== Extramitochondrial buffer of isolated mouse skeletal muscle mitochondria after 20 versus 0 minutes of vehicle incubation ==

Skeletal muscle mitochondria from female C57BL/6J mice were kept in buffer containing only ethanol, the palmitate vehicle. The buffer was sampled at the start and after 20 minutes of incubation. It was separated from the mitochondria by centrifugation and analysed by GC-MS to follow metabolites moving between the organelles and the medium.

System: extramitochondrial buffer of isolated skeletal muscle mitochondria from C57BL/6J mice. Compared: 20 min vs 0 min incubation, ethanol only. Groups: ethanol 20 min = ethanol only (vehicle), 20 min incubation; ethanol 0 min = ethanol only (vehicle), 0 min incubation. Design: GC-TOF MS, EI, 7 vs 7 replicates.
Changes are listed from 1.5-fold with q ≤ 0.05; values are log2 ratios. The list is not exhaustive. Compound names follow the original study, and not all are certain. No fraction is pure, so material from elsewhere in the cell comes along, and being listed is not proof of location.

Of 51 compounds tested, 2 were higher and 1 lower in “ethanol 20 min” than in “ethanol 0 min”.

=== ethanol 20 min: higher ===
* 2-Oxoglutaric acid	+2.3, 7/7 agree
* Succinic acid	+1.5, 6/7 agree

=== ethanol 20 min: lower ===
* Malic acid	-2.7, 7/7 agree

TCA-cycle intermediates shifted over the incubation. 2-Oxoglutarate and succinate increased in the buffer, while malate decreased, which suggests exchange of dicarboxylates and ketoacids across the inner membrane during respiration.